Caenorhabditis elegans cat-4 – GTP cyclohydrolase 1

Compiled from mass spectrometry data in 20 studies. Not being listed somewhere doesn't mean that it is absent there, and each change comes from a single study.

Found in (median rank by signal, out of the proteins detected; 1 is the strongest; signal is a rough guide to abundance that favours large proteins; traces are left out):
• gonad	rank 810 of 2500 (1 study)
• whole body	rank 1400 of 5200 (6 studies, 1100 to 2400)
• intestine	rank 940 of 1800 (1 study)
• whole organism	rank 1500 of 4500 (5 studies, 1100 to 2100)
• gravid adult	rank 1500 of 3400 (1 study)
• whole animal	rank 1800 of 5000 (3 studies, 1500 to 2300)
• young adult	rank 2000 of 4900 (1 study)
• L4 larva	rank 3100 of 6000 (1 study)

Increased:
• urolithin A vs untreated — whole wild-type Caenorhabditis elegans nematodes — 1.7x (n=3)
• added Sip1 vs no added chaperone — soluble fraction of lysate from non-synchronized hsp-17 deletion Caenorhabditis elegans heated at 37 °C — 1.7x (n=4)
• vhl-1(ok161) mutant vs wild type — young adult Caenorhabditis elegans worms — 3.5x (n=3)

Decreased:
• adult day 10 vs adult day 1 — single whole adult Caenorhabditis elegans worms — 2.5x (n=10)
• adult day 10 vs adult day 5 — single whole adult Caenorhabditis elegans worms — 3.5x (n=10)
• day 6 vs day 0, wild type — insoluble protein aggregates from Caenorhabditis elegans — quantified only in wt D0 (n=3)
• ufd-3 mutant vs wild type — whole Caenorhabditis elegans worms — 2.9x (n=3)
• day 15 vs day 1 of adulthood, wild type — whole adult C. elegans worms — quantified only in WT day 1 (n=4)
• tif-1A RNAi vs control RNAi at adult day 12 — whole adult Caenorhabditis elegans worms fed E. coli HT115 — 2x (n=5)
• adult day 12 vs adult day 2, both control RNAi — whole adult Caenorhabditis elegans worms fed E. coli HT115 — 2.5x (n=5)
• metformin (100 mM) vs untreated, in wild-type worms — whole wild-type Caenorhabditis elegans worms grown on E. coli — 2.5x (n=3)